# GULLO3 – L-gulonolactone oxidase 3, Arabidopsis thaliana [Q9LYD8]

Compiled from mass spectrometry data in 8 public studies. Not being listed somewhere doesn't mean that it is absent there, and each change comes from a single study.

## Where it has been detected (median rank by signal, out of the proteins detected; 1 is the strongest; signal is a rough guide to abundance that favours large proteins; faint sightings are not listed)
* root; no. 3000 of 7100 (4 studies, 1400 to 5400)
* cell suspension culture; no. 3200 of 4800 (1 study)

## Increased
* carbon starvation vs control with carbon [Arabidopsis thaliana Col-0 plants]: 18× (n=4)
* nitrogen starvation vs control with nitrogen [Arabidopsis thaliana Col-0 plants]: 2.1× (n=4)

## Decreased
* ctu2 mutant vs wild type [roots of 15-day-old Arabidopsis thaliana seedlings]: 1.7× (n=6)
* proUBQ10::sfGFP-MfnG (OMY-producing) vs wild type [roots of 14-day-old Arabidopsis thaliana seedlings grown on MS Gelzan plates]: 2.2× (n=3)
* snap33-1 mutant vs wild type [12-day-old Arabidopsis thaliana seedlings]: 2.1× (n=3)
* ctu2 mutant vs wild type [shoots of 15-day-old Arabidopsis thaliana seedlings]: 2× (n=6)